# Expp1 protein (At3g44150), Arabidopsis thaliana

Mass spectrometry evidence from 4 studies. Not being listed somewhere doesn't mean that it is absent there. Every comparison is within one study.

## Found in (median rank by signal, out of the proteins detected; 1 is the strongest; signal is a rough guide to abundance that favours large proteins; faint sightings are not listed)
- whole plant: no. 3600 of 10000 (1 study)
- seed: no. 5100 of 7800 (1 study)

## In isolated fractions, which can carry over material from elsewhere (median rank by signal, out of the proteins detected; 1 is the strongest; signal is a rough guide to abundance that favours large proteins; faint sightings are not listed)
- cultured cells, clathrin-coated vesicles: no. 280 of 3400 (1 study)
- root, plasma membrane: no. 1000 of 4800 (1 study)